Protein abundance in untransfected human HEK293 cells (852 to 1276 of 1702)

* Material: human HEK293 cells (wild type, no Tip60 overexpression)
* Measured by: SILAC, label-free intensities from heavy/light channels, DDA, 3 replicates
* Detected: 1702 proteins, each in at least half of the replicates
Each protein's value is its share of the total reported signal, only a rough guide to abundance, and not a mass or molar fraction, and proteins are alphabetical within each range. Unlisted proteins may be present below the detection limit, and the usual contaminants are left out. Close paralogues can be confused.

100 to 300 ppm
ATP-binding cassette sub-family F member 1 (ABCF1); Palmitoyl-protein thioesterase ABHD10, mitochondrial (ABHD10); Medium-chain specific acyl-CoA dehydrogenase, mitochondrial (ACADM); Low molecular weight phosphotyrosine protein phosphatase (ACP1); Aminoacyl tRNA synthase complex-interacting multifunctional protein 2 (AIMP2); ADP-ribosylation factor 6 (ARF6); ATPase family AAA domain-containing protein 3A (ATAD3A); V-type proton ATPase catalytic subunit A (ATP6V1A); V-type proton ATPase subunit B, brain isoform (ATP6V1B2); CD2-associated protein (CD2AP); Cyclin-dependent kinase 4 (CDK4); Cold-inducible RNA-binding protein (CIRBP); CDGSH iron-sulfur domain-containing protein 2 (CISD2); Mitochondrial disaggregase (CLPB); ATP-dependent Clp protease proteolytic subunit, mitochondrial (CLPP); Clathrin light chain B (CLTB).
UMP-CMP kinase (CMPK1); Coatomer subunit epsilon (COPE); Quinone oxidoreductase (CRYZ); Cold shock domain-containing protein E1 (CSDE1); Casein kinase II subunit beta (CSNK2B); Cullin-2 (CUL2); Acyl-CoA-binding protein (DBI); Drebrin (DBN1); Probable ATP-dependent RNA helicase DDX27 (DDX27); Probable ATP-dependent RNA helicase DDX6 (DDX6); Density-regulated protein (DENR); 7-dehydrocholesterol reductase (DHCR7); DnaJ homolog subfamily A member 1 (DNAJA1); DnaJ homolog subfamily C member 8 (DNAJC8); Dynamin-2 (DNM2); Protein dpy-30 homolog (DPY30).
Delta(3,5)-Delta(2,4)-dienoyl-CoA isomerase, mitochondrial (ECH1); Translation initiation factor eIF2B subunit alpha (EIF2B1); Eukaryotic initiation factor 4A-II (EIF4A2); Eukaryotic translation initiation factor 4E (EIF4E); Eukaryotic translation initiation factor 4H (EIF4H); Alpha-endosulfine (ENSA); Band 4.1-like protein 3 (EPB41L3); Farnesyl pyrophosphate synthase (FDPS); Fumarate hydratase, mitochondrial (FH); pre-rRNA 2'-O-ribose RNA methyltransferase FTSJ3 (FTSJ3); RNA-binding protein FXR1 (FXR1); Elongation factor G, mitochondrial (GFM1); Gamma-glutamyl hydrolase (GGH); Guanine nucleotide-binding protein G(I)/G(S)/G(O) subunit gamma-12 (GNG12); Guanine nucleotide-binding protein-like 3 (GNL3); Hepatoma-derived growth factor-related protein 2 (HDGFL2).
Signal peptide peptidase (HM13); Heat shock 70 kDa protein 4L (HSPA4L); Jupiter microtubule associated homolog 1 (JPT1); Leucine-rich repeat-containing protein 47 (LRRC47); Microsomal glutathione S-transferase 1 (MGST1); Large ribosomal subunit protein uL11m (MRPL11); Small ribosomal subunit protein mS35 (MRPS35); mRNA turnover protein 4 homolog (MRTO4); Myosin regulatory light chain 12B (MYL12B/MYL12A/MYL9); N-alpha-acetyltransferase 50 (NAA50); Nicotinamide phosphoribosyltransferase (NAMPT); Condensin complex subunit 1 (NCAPD2); Protein NDRG3 (NDRG3); NADH dehydrogenase [ubiquinone] 1 alpha subcomplex subunit 10, mitochondrial (NDUFA10); NADH dehydrogenase [ubiquinone] 1 alpha subcomplex subunit 12 (NDUFA12); NADH dehydrogenase [ubiquinone] 1 alpha subcomplex subunit 5 (NDUFA5).
Ubiquitin-like protein NEDD8 (NEDD8); Nucleolar complex protein 3 homolog (NOC3L); Nuclear protein localization protein 4 homolog (NPLOC4); NSFL1 cofactor p47 (NSFL1C); Nucleobindin-2 (NUCB2); Nuclear pore complex protein Nup133 (NUP133); PDZ and LIM domain protein 5 (PDLIM5); Sister chromatid cohesion protein PDS5 homolog A (PDS5A); Pescadillo homolog (PES1); Prefoldin subunit 6 (PFDN6); PHD finger protein 6 (PHF6); DNA polymerase alpha subunit B (POLA2); Protein phosphatase methylesterase 1 (PPME1); cAMP-dependent protein kinase type I-alpha regulatory subunit (PRKAR1A); PC4 and SFRS1-interacting protein (PSIP1); Proteasome subunit beta type-1 (PSMB1).
Proteasome subunit beta type-2 (PSMB2); 26S proteasome non-ATPase regulatory subunit 14 (PSMD14); 26S proteasome non-ATPase regulatory subunit 8 (PSMD8); Peptidyl-tRNA hydrolase 2, mitochondrial (PTRH2); Ras-related protein Rab-21 (RAB21); Ras-related protein Rab-8A (RAB8A/RAB8B); Ras-related C3 botulinum toxin substrate 1 (RAC1/RAC3/RAC2); Reticulocalbin-2 (RCN2); Protein RER1 (RER1); Replication factor C subunit 4 (RFC4); Replication protein A 32 kDa subunit (RPA2); Replication protein A 14 kDa subunit (RPA3); Ribosomal protein uL30-like (RPL7L1); Regulation of nuclear pre-mRNA domain-containing protein 1B (RPRD1B); Ribosomal protein S6 kinase alpha-3 (RPS6KA3); Syntenin-1 (SDCBP).
Protein transport protein Sec61 subunit alpha isoform 1 (SEC61A1/SEC61A2); Protein transport protein Sec61 subunit beta (SEC61B); Septin-11 (SEPTIN11); Splicing factor 3B subunit 6 (SF3B6); Electrogenic aspartate/glutamate antiporter SLC25A13, mitochondrial (SLC25A13); Small acidic protein (SMAP); WD40 repeat-containing protein SMU1 (SMU1); Serine/arginine-rich splicing factor 6 (SRSF6); Serine/arginine-rich splicing factor 9 (SRSF9); Double-stranded RNA-binding protein Staufen homolog 1 (STAU1); Succinate--CoA ligase [ADP-forming] subunit beta, mitochondrial (SUCLA2); Succinate--CoA ligase [GDP-forming] subunit beta, mitochondrial (SUCLG2); FACT complex subunit SPT16 (SUPT16H); Mitochondrial import inner membrane translocase subunit Tim13 (TIMM13); Lamina-associated polypeptide 2, isoform alpha (TMPO); Mitochondrial import receptor subunit TOM22 homolog (TOMM22).
U2 snRNP-associated SURP motif-containing protein (U2SURP); Ubiquitin-associated protein 2-like (UBAP2L); Cytochrome b-c1 complex subunit 9 (UQCR10); Cytochrome b-c1 complex subunit 7 (UQCRB); Ubiquitin carboxyl-terminal hydrolase 14 (USP14); Ubiquitin carboxyl-terminal hydrolase 9X (USP9X/USP9Y); Vesicle-associated membrane protein-associated protein A (VAPA); Ribosome biogenesis protein WDR12 (WDR12); WD repeat-containing protein 36 (WDR36); Synaptobrevin homolog YKT6 (YKT6); ATP-dependent zinc metalloprotease YME1L1 (YME1L1); Zyxin (ZYX).

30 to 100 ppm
L-aminoadipate-semialdehyde dehydrogenase-phosphopantetheinyl transferase (AASDHPPT); Abl interactor 1 (ABI1); 3-ketoacyl-CoA thiolase, mitochondrial (ACAA2); Very long-chain specific acyl-CoA dehydrogenase, mitochondrial (ACADVL); Apoptotic chromatin condensation inducer in the nucleus (ACIN1); Acyl-coenzyme A thioesterase 13 (ACOT13); Fatty acid CoA ligase Acsl3 (ACSL3); Actin-like protein 6A (ACTL6A); Proteasomal ubiquitin receptor ADRM1 (ADRM1); Adenylosuccinate lyase (ADSL); Acylglycerol kinase, mitochondrial (AGK); Alkyldihydroxyacetonephosphate synthase, peroxisomal (AGPS); Aflatoxin B1 aldehyde reductase member 2 (AKR7A2/AKR7L).
Aldehyde dehydrogenase, mitochondrial (ALDH2); Annexin A11 (ANXA11); AP-2 complex subunit beta (AP2B1); AP-3 complex subunit beta-1 (AP3B1); AP-3 complex subunit mu-1 (AP3M1); ADP-ribosylation factor-like protein 1 (ARL1); ADP-ribosylation factor-like protein 3 (ARL3); Arsenite methyltransferase (AS3MT); Asparagine synthetase [glutamine-hydrolyzing] (ASNS); Argininosuccinate synthase (ASS1); Outer mitochondrial transmembrane helix translocase (ATAD1); V-type proton ATPase subunit G 1 (ATP6V1G1); ATP synthase mitochondrial F1 complex assembly factor 1 (ATPAF1).
Pre-mRNA-splicing factor SPF27 (BCAS2); Biliverdin reductase A (BLVRA); Ribosome biogenesis protein BMS1 homolog (BMS1); BolA-like protein 2 (BOLA2); Calpain-1 catalytic subunit (CAPN1); Calpain-2 catalytic subunit (CAPN2); Calcium-regulated heat-stable protein 1 (CARHSP1); Cysteine--tRNA ligase, cytoplasmic (CARS1); Catalase (CAT); PAT complex subunit CCDC47 (CCDC47); CCAAT/enhancer-binding protein zeta (CEBPZ); CGG triplet repeat-binding protein 1 (CGGBP1); Chromodomain-helicase-DNA-binding protein 1-like (CHD1L).
Charged multivesicular body protein 1a (CHMP1A); Charged multivesicular body protein 4b (CHMP4B); Chromatin target of PRMT1 protein (CHTOP); Creatine kinase U-type, mitochondrial (CKMT1A); Chloride intracellular channel protein 4 (CLIC4); Clathrin light chain A (CLTA); Cytosolic non-specific dipeptidase (CNDP2); Calponin-3 (CNN3); 2',3'-cyclic-nucleotide 3'-phosphodiesterase (CNP); Canopy FGF signaling regulator 2 (CNPY2); Cytochrome c oxidase assembly factor 3 homolog, mitochondrial (COA3); COP9 signalosome complex subunit 2 (COPS2); Coatomer subunit zeta-1 (COPZ1).
Coronin-1C (CORO1C); Oxygen-dependent coproporphyrinogen-III oxidase, mitochondrial (CPOX); Cleavage and polyadenylation specificity factor subunit 7 (CPSF7); Casein kinase II subunit alpha (CSNK2A1/CSNK2A3); Casein kinase II subunit alpha' (CSNK2A2); Cleavage stimulation factor subunit 2 (CSTF2); Cleavage stimulation factor subunit 3 (CSTF3); Beta-catenin-like protein 1 (CTNNBL1); Lysosomal protective protein (CTSA); Cullin-3 (CUL3); Cytoplasmic FMR1-interacting protein 2 (CYFIP2); Small ribosomal subunit protein mS29 (DAP3); Aspartate--tRNA ligase, mitochondrial (DARS2).
Drebrin-like protein (DBNL); Protein DDI1 homolog 2 (DDI2); ATP-dependent RNA helicase DDX39A (DDX39A); Probable ATP-dependent RNA helicase DDX56 (DDX56); 2,4-dienoyl-CoA reductase [(3E)-enoyl-CoA-producing], mitochondrial (DECR1); Dihydrofolate reductase (DHFR/DHFR2); DnaJ homolog subfamily B member 1 (DNAJB1); DnaJ homolog subfamily C member 11 (DNAJC11); DnaJ homolog subfamily C member 9 (DNAJC9); Dihydropyrimidinase-related protein 3 (DPYSL3); Dr1-associated corepressor (DRAP1); Desmoplakin (DSP); Destrin (DSTN).
Thymidylate kinase (DTYMK); Deoxyuridine 5'-triphosphate nucleotidohydrolase, mitochondrial (DUT); Cytoplasmic dynein 1 intermediate chain 2 (DYNC1I2); Cytoplasmic dynein 1 light intermediate chain 1 (DYNC1LI1); Enoyl-CoA delta isomerase 2 (ECI2); Enhancer of mRNA-decapping protein 4 (EDC4); EF-hand domain-containing protein D2 (EFHD2); EH domain-containing protein 1 (EHD1); Zinc phosphodiesterase ELAC protein 2 (ELAC2); Elongator complex protein 1 (ELP1); Endoplasmic reticulum membrane protein complex subunit 7 (EMC7); Ribosomal RNA small subunit methyltransferase NEP1 (EMG1); Protein enabled homolog (ENAH).
Epoxide hydrolase 1 (EPHX1); Endoplasmic reticulum resident protein 44 (ERP44); Exosome complex component RRP45 (EXOSC9); Acyl-CoA (8-3)-desaturase (FADS1); Acyl-CoA 6-desaturase (FADS2); Constitutive coactivator of PPAR-gamma-like protein 1 (FAM120A); Protein FAM162A (FAM162A); Protein FAM98B (FAM98B); Mitochondrial fission 1 protein (FIS1); Peptidyl-prolyl cis-trans isomerase FKBP5 (FKBP5); Ferritin heavy chain (FTH1); Ras GTPase-activating protein-binding protein 2 (G3BP2); Large ribosomal subunit protein mL64 (GADD45GIP1).
H/ACA ribonucleoprotein complex subunit 1 (GAR1); Glutamine--fructose-6-phosphate aminotransferase [isomerizing] 1 (GFPT1); Growth hormone-inducible transmembrane protein (GHITM); Glia maturation factor beta (GMFB); Guanine nucleotide-binding protein G(I)/G(S)/G(T) subunit beta-1 (GNB1); Glucosamine-6-phosphate deaminase 1 (GNPDA1); N-acetylglucosamine-6-sulfatase (GNS); Golgi reassembly-stacking protein 2 (GORASP2); Glycerol-3-phosphate dehydrogenase, mitochondrial (GPD2); Retinoic acid-induced protein 3 (GPRC5A); Growth factor receptor-bound protein 2 (GRB2); Glyoxylate reductase/hydroxypyruvate reductase (GRHPR); Glutamate-rich WD repeat-containing protein 1 (GRWD1).
Glutathione reductase, mitochondrial (GSR); Glutathione synthetase (GSS); Heme-binding protein 1 (HEBP1); Protein Hikeshi (HIKESHI); Heme oxygenase 2 (HMOX2); Heterochromatin protein 1-binding protein 3 (HP1BP3); Isoleucine--tRNA ligase, mitochondrial (IARS2); Insulin-degrading enzyme (IDE); Intraflagellar transport protein 25 homolog (IFT25); Cation-independent mannose-6-phosphate receptor (IGF2R); Scaffold protein ILK (ILK); Isochorismatase domain-containing protein 1 (ISOC1); Kinesin-like protein KIF11 (KIF11).
Kinesin light chain 2 (KLC2); Importin subunit alpha-5 (KPNA1); Importin subunit alpha-1 (KPNA2); Importin subunit alpha-3 (KPNA4); Keratin, type I cytoskeletal 19 (KRT19); Ragulator complex protein LAMTOR1 (LAMTOR1); Galectin-3-binding protein (LGALS3BP); LIM domain and actin-binding protein 1 (LIMA1); Cell growth-regulating nucleolar protein (LYAR); Dual specificity mitogen-activated protein kinase kinase 2 (MAP2K2); Mitogen-activated protein kinase 1 (MAPK1); Malectin (MLEC); MMS19 nucleotide excision repair protein homolog (MMS19).
MOB kinase activator 1B (MOB1B/MOB1A); Large ribosomal subunit protein uL13m (MRPL13); Large ribosomal subunit protein uL24m (MRPL24); Large ribosomal subunit protein mL44 (MRPL44); Large ribosomal subunit protein uL29m (MRPL47); Large ribosomal subunit protein mL48 (MRPL48); Large ribosomal subunit protein mL49 (MRPL49); Small ribosomal subunit protein mS22 (MRPS22); Small ribosomal subunit protein mS23 (MRPS23); Small ribosomal subunit protein mS27 (MRPS27); Protein LYRIC (MTDH); Poly(A) RNA polymerase, mitochondrial (MTPAP); MYG1 exonuclease (MYG1).
N-acetylneuraminate-9-phosphate synthase (NANS); Nuclear cap-binding protein subunit 1 (NCBP1); NADH dehydrogenase [ubiquinone] 1 alpha subcomplex subunit 9, mitochondrial (NDUFA9); NADH dehydrogenase [ubiquinone] 1 beta subcomplex subunit 11, mitochondrial (NDUFB11); NADH dehydrogenase [ubiquinone] iron-sulfur protein 5 (NDUFS5); NADH dehydrogenase [ubiquinone] iron-sulfur protein 8, mitochondrial (NDUFS8); NADH dehydrogenase [ubiquinone] flavoprotein 1, mitochondrial (NDUFV1); NADH dehydrogenase [ubiquinone] flavoprotein 2, mitochondrial (NDUFV2); NFU1 iron-sulfur cluster scaffold homolog, mitochondrial (NFU1); Na(+)/H(+) exchange regulatory cofactor NHE-RF1 (NHERF1); MKI67 FHA domain-interacting nucleolar phosphoprotein (NIFK); Omega-amidase NIT2 (NIT2); Nucleolar complex protein 2 homolog (NOC2L).
U3 small nucleolar RNA-associated protein NOL7 (NOL7); BOS complex subunit NOMO2 (NOMO2/NOMO3/NOMO1); Sterol-4-alpha-carboxylate 3-dehydrogenase, decarboxylating (NSDHL); Cancer-related nucleoside-triphosphatase (NTPCR); ADP-sugar pyrophosphatase (NUDT5); Nuclear pore complex protein Nup155 (NUP155); Nuclear pore complex protein Nup160 (NUP160); Nuclear pore membrane glycoprotein 210 (NUP210); Nucleoporin p54 (NUP54); Nuclear pore complex protein Nup93 (NUP93); Nuclear pore complex protein Nup98-Nup96 (NUP98); Nucleoredoxin (NXN); OCIA domain-containing protein 2 (OCIAD2).
2-oxoglutarate dehydrogenase complex component E1 (OGDH); Dynamin-like GTPase OPA1, mitochondrial (OPA1); Oxysterol-binding protein 1 (OSBP); Polyadenylate-binding protein 2 (PABPN1/BCL2L2); Platelet-activating factor acetylhydrolase IB subunit beta (PAFAH1B1); Serine/threonine-protein kinase PAK 2 (PAK2); PEST proteolytic signal-containing nuclear protein (PCNP); Prenylcysteine oxidase 1 (PCYOX1); Protein RRP5 homolog (PDCD11); Programmed cell death protein 2-like (PDCD2L); Pyruvate dehydrogenase protein X component, mitochondrial (PDHX); Astrocytic phosphoprotein PEA-15 (PEA15); Proline-, glutamic acid- and leucine-rich protein 1 (PELP1).
Prefoldin subunit 1 (PFDN1); ATP-dependent 6-phosphofructokinase, muscle type (PFKM); 6-phosphogluconolactonase (PGLS); Glycerol-3-phosphate phosphatase (PGP); Pleiotropic regulator 1 (PLRG1); Mitochondrial-processing peptidase subunit beta (PMPCB); Pinin (PNN); Pyridoxine-5'-phosphate oxidase (PNPO); Polyribonucleotide nucleotidyltransferase 1, mitochondrial (PNPT1); Polymerase delta-interacting protein 3 (POLDIP3); DNA-directed RNA polymerase II subunit RPB7 (POLR2G); Peptidyl-prolyl cis-trans isomerase H (PPIH); Serine/threonine-protein phosphatase 2A catalytic subunit alpha isoform (PPP2CA/PPP2CB).
Serine/threonine-protein phosphatase 2A 56 kDa regulatory subunit delta isoform (PPP2R5D); DNA primase small subunit (PRIM1); cAMP-dependent protein kinase catalytic subunit alpha (PRKACA/PRKACB); cAMP-dependent protein kinase type II-alpha regulatory subunit (PRKAR2A); Protein arginine N-methyltransferase 3 (PRMT3); U4/U6 small nuclear ribonucleoprotein Prp31 (PRPF31); Protein PRRC2C (PRRC2C); Small ribosomal subunit protein mS39 (PTCD3); Putative peptidyl-tRNA hydrolase PTRHD1 (PTRHD1); Periodic tryptophan protein 2 homolog (PWP2); Pyrroline-5-carboxylate reductase 2 (PYCR2); Ras-related protein Rab-18 (RAB18); Ras-related protein Rab-9A (RAB9A/RAB9B).
Ras-related protein Ral-A (RALA); Ran-binding protein 3 (RANBP3); Ribonucleoprotein PTB-binding 1 (RAVER1); RNA-binding protein 4 (RBM4/RBM4B); RNA-binding motif, single-stranded-interacting protein 1 (RBMS1/RBMS3); Rho-related GTP-binding protein RhoG (RHOG); Regulator of microtubule dynamics protein 1 (RMDN1); E3 ubiquitin-protein ligase RING2 (RNF2/RING1); RNA-binding protein with serine-rich domain 1 (RNPS1); Large ribosomal subunit protein eL19 (RPL19); Small ribosomal subunit protein eS21 (RPS21); Ras-related protein R-Ras2 (RRAS2); Ribosome-binding protein 1 (RRBP1).
Ribosome biogenesis regulatory protein homolog (RRS1); Sorting and assembly machinery component 50 homolog (SAMM50); Ribosome maturation protein SBDS (SBDS); Succinate dehydrogenase [ubiquinone] iron-sulfur subunit, mitochondrial (SDHB); Protein SEC13 homolog (SEC13); Protein transport protein Sec23B (SEC23B); Protein transport protein Sec24C (SEC24C); Protein transport protein Sec31A (SEC31A); Splicing factor 1 (SF1); Superkiller complex protein 8 (SKIC8); Mitochondrial adenyl nucleotide antiporter SLC25A24 (SLC25A24); Structural maintenance of chromosomes protein 4 (SMC4); Survival of motor neuron-related-splicing factor 30 (SMNDC1).
Small nuclear ribonucleoprotein F (SNRPF); SNW domain-containing protein 1 (SNW1); Sorting nexin-3 (SNX3); Superoxide dismutase [Mn], mitochondrial (SOD2); Sorbitol dehydrogenase (SORD); Sorcin (SRI); Signal recognition particle 14 kDa protein (SRP14); Signal recognition particle subunit SRP72 (SRP72); Serine/arginine repetitive matrix protein 1 (SRRM1); Serine/arginine-rich splicing factor 11 (SRSF11); Serine/arginine-rich splicing factor 3 (SRSF3); Microtubule nucleation factor SSNA1 (SSNA1); Translocon-associated protein subunit delta (SSR4).
Signal transducer and activator of transcription 1-alpha/beta (STAT1); Serine/threonine-protein kinase 24 (STK24); Small ubiquitin-related modifier 1 (SUMO1); Tubulin-folding cofactor B (TBCB); Transducin beta-like protein 2 (TBL2); Transcription elongation factor A protein 1 (TCEA1); Very-long-chain enoyl-CoA reductase (TECR); Testin (TES); Nucleolysin TIAR (TIAL1); Transmembrane protein 263 (TMEM263); Transmembrane protein 33 (TMEM33); Tumor protein D52 (TPD52); E3 ubiquitin/ISG15 ligase TRIM25 (TRIM25).
tRNA methyltransferase 10 homolog C (TRMT10C); Elongation factor Ts, mitochondrial (TSFM); Tubulin--tyrosine ligase-like protein 12 (TTLL12); Thioredoxin-like protein 1 (TXNL1); Thymidylate synthase (TYMS); Ubiquitin-conjugating enzyme E2 K (UBE2K); Ubiquilin-2 (UBQLN2); UBX domain-containing protein 1 (UBXN1); Ubiquitin carboxyl-terminal hydrolase isozyme L5 (UCHL5); Ubiquitin recognition factor in ER-associated degradation protein 1 (UFD1); Ubiquitin-fold modifier 1 (UFM1); UDP-glucose:glycoprotein glucosyltransferase 1 (UGGT1); UTP--glucose-1-phosphate uridylyltransferase (UGP2).
Cytochrome b-c1 complex subunit Rieske, mitochondrial (UQCRFS1/UQCRFS1P1); General vesicular transport factor p115 (USO1); Ubiquitin carboxyl-terminal hydrolase 39 (USP39); Ubiquitin carboxyl-terminal hydrolase 5 (USP5); U3 small nucleolar RNA-associated protein 14 homolog A (UTP14A); Vesicle-associated membrane protein 3 (VAMP3/VAMP2); Vacuolar protein sorting-associated protein 29 (VPS29); Vacuolar protein sorting-associated protein 4B (VPS4B); WW domain-binding protein 11 (WBP11); WD repeat-containing protein 43 (WDR43); WD repeat-containing protein 5 (WDR5); Exportin-7 (XPO7); Exportin-T (XPOT).
BUB3-interacting and GLEBS motif-containing protein ZNF207 (ZNF207); DBIRD complex subunit ZNF326 (ZNF326).